# Canis lupus DYNC1LI1 Dynein cytoplasmic 1 light intermediate chain 1

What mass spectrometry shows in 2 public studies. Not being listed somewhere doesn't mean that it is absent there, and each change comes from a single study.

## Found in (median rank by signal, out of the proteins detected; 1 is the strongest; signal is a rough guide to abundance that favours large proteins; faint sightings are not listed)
* MDCK cells (Canis lupus familiaris with Influenza A virus) | #490 of 1300 (1 study)
* SI-6 cells (Canis lupus familiaris with Influenza A virus) | #510 of 1300 (1 study)
* endothelial colony-forming cells | #2100 of 7200 (1 study)